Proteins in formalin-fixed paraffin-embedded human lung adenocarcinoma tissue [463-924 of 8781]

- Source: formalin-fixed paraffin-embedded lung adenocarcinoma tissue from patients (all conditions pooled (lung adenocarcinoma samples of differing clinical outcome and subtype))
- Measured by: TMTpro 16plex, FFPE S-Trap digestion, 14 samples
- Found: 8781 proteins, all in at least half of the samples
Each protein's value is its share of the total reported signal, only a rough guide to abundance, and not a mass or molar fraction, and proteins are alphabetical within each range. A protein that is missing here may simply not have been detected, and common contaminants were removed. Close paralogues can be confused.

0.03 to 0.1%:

- ABCE1
- ACAT1
- ACO1
- AGRN
- AHNAK2
- AIFM1
- AKR1B1
- ALDH1A1
- ANXA7
- ARPC3
- ASPH
- ATP5PO
- C5
- C9
- CAST
- CCAR2
- CCT6A
- CES1
- CFH
- CKAP5
- CKB
- COL18A1
- COL6A3
- COPG1
- CPNE3
- CSDE1
- CTNNB1
- CTNND1
- DDX39B
- DKC1
- DPP3
- EIF2S3
- EIF3B
- EIF3D
- EIF3L
- EIF4B
- EMILIN1
- EML4
- EPX
- ERP44
- EVPL
- F2
- FAM120A
- FKBP4
- FLNC
- FSCN1
- GART
- GCA
- GDI1
- GLG1
- GLOD4
- GLUD1
- GOT1
- GPX1
- GSR
- GUSB
- HBD
- HCLS1
- HEXA
- HNRNPDL
- HNRNPH1
- IARS2
- IGKV3-20
- ITGAV
- ITIH2
- KARS1
- KIF5B
- LAMC1
- LARS1
- LASP1
- LCN2
- LGALS3
- LMAN1
- LMAN2
- LMO7
- LONP1
- LRBA
- LRRC59
- MAGOH
- MAOA
- MAP1B
- MARS1
- MOGS
- MT-CO2
- MTDH
- MZB1
- NARS1
- NDUFS1
- NDUFV1
- NIBAN2
- NNMT
- NOP56
- NSUN2
- NUCB1
- OLA1
- PABPC1
- PCNA
- PDHA1
- PFKL
- PGM2
- PHGDH
- PLIN3
- PNP
- POR
- PPP2R1A
- PRPF6
- PSMA4
- PSMA5
- PSMA6
- PSMB3
- PSMB8
- PSMC1
- PSMC3
- PSMC5
- PSMD6
- PSME2
- PTBP1
- PTGES3
- PTPN6
- QARS1
- QSOX1
- RAB14
- RBM14
- RPL14
- RPL22
- RPL38
- RPLP2
- RPS20
- SARS1
- SEC23A
- SERPINB6
- SERPINF1
- SERPING1
- SF3A1
- SFN
- SFTPA1
- SLC25A24
- SLC25A3
- SLC4A1
- SMC1A
- SMC3
- SNRNP70
- SNRPD2
- SPTB
- SRRT
- SRSF2
- SSB
- SSR4
- STT3A
- SUB1
- SUPT16H
- SYNE2
- TES
- TPT1
- UPF1
- USP5
- VAPA
- VAT1
- YARS1
- YWHAB

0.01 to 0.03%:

- A1BG
- ABCF1
- ACAA2
- ACACA
- ACADM
- ACOT1
- ACSL1
- ADSS2
- AFG3L2
- AGL
- AK3
- ALDH3A2
- ALDH6A1
- ALDH7A1
- ALYREF
- ANP32A
- AP2A1
- AP2M1
- AP3D1
- API5
- APOA4
- ARF4
- ARHGAP1
- ARHGEF2
- ARL6IP5
- ATL3
- ATP1B1
- ATP5PD
- ATP6V1B2
- ATP6V1E1
- BGN
- BLVRA
- BPNT1
- BUB3
- BZW1
- C4BPA
- CAPRIN1
- CAPZA1
- CARS1
- CCDC47
- CD163
- CD2AP
- CD44
- CFB
- CHD4
- CMPK1
- CNOT1
- COL6A2
- CORO1C
- COX4I1
- COX6C
- CPD
- CPSF6
- CPT2
- CRABP2
- CRYAB
- CSRP1
- CTSS
- CYB5R1
- CYBB
- CYCS
- DCN
- DCXR
- DDX21
- DDX23
- DDX3X
- DDX42
- DECR1
- DEK
- DES
- DIAPH1
- DLAT
- DLD
- DNAJB1
- DNAJB11
- DNAJC13
- DNAJC3
- DPP4
- DPP7
- DPYD
- ECPAS
- EDF1
- EEF1B2
- EFHD2
- EHD2
- EHD4
- EIF2S2
- EIF3E
- EIF3H
- EIF3I
- EIF4G2
- EIF5B
- ELAVL1
- ELOB
- ERAP1
- ERO1A
- ERP29
- ETF1
- FARSB
- FBL
- FBP1
- FDPS
- FKBP10
- FKBP3
- FKBP5
- FLOT1
- FLOT2
- FMNL1
- FUBP3
- G3BP1
- GALK1
- GALNT2
- GCLC
- GNAI2
- GRB2
- HARS1
- HIBCH
- HK2
- HK3
- HMGB3
- HMGN1
- HNRNPA0
- HNRNPAB
- HNRNPH2
- HNRNPH3
- HRG
- HSD17B10
- HSPH1
- IDH3A
- IFI16
- IGHG2
- IGHG3
- IGHG4
- IL4I1
- IMPDH2
- IPO5
- IPO7
- ITIH1
- ITPR3
- JCHAIN
- JUP
- KHDRBS1
- LAMA5
- LAMB1
- LAMB2
- LARP1
- LPCAT1
- LRPAP1
- LRRC47
- LSP1
- MACF1
- MACROH2A2
- MAN2B1
- MAPK1
- MAT2A
- MCM6
- ME2
- MFAP4
- MMP12
- MMP9
- MOV10
- MTCH2
- MYDGF
- MYH11
- MYO1D
- MYO1G
- NAA15
- NAGK
- NANS
- NAPA
- NDRG1
- NDUFS2
- NES
- NID1
- NID2
- NQO1
- NUDC
- NUP133
- NUP205
- NUP210
- NUP93
- OAS3
- OAT
- OGDH
- OPA1
- ORM1
- P0DOX8 (Immunoglobulin lambda-1 light chain)
- PABPC4
- PAFAH1B1
- PAICS
- PCBP2
- PCYOX1
- PDAP1
- PDHB
- PDLIM1
- PDXK
- PEPD
- PFAS
- PGLS
- PGM3
- PIGR
- PITRM1
- PLD3
- PLOD1
- PLXNB2
- PNN
- PNPT1
- POLR2A
- PPCS
- PRDX4
- PREP
- PRKAR2A
- PRMT1
- PRMT5
- PSMB4
- PSMB5
- PSMC4
- PSMD11
- PSMD12
- PSMD13
- PSMD5
- PSPC1
- PTPRC
- PUF60
- PYCR1
- RAB18
- RAB1B
- RAD50
- RANBP1
- RANBP2
- RBM25
- RCC2
- RECQL
- RO60
- RPA1
- RPL30
- RPS15
- RTRAF
- RUVBL1
- S100A10
- S100A12
- S100A13
- SAE1
- SAFB
- SARNP
- SART3
- SCARB2
- SCP2
- SDHB
- SEC22B
- SEC23IP
- SEC24C
- SEPTIN7
- SH3BGRL3
- SLC25A11
- SLC3A2
- SMARCA5
- SNX2
- SNX6
- SPTA1
- SRI
- SRP14
- SRP54
- SRP68
- SRPRA
- SRSF9
- SSBP1
- SSRP1
- STMN1
- STRAP
- SUCLG2
- TBCA
- TCERG1
- TFAM
- THRAP3
- TMED2
- TMSB4X
- TNKS1BP1
- TOMM70
- TPP2
- TRA2B
- TUBB4B
- TWF1
- UBA2
- UBA6
- UBE2N
- UCHL1
- UFL1
- UQCRB
- UQCRC1
- UQCRFS1
- USP14
- USP7
- USP9X
- UTRN
- VAPB
- VASP
- VPS13C
- VWF
- XPNPEP1
- XPO7
- XRN2